DYNC1I1 (dynein, cytoplasmic 1, intermediate chain 1) in Equus caballus [ENSECAP00000012435]

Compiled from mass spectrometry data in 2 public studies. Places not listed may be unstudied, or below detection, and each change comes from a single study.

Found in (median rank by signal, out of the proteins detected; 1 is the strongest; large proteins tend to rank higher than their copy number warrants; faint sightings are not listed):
- left ventricle; #1300 of 3600 (2 studies)
- right ventricle; #1500 of 4600 (1 study)
- left atrium; #1600 of 3800 (2 studies, 1500 to 1700)
- right atrium; #1800 of 3900 (2 studies, 1700 to 1900)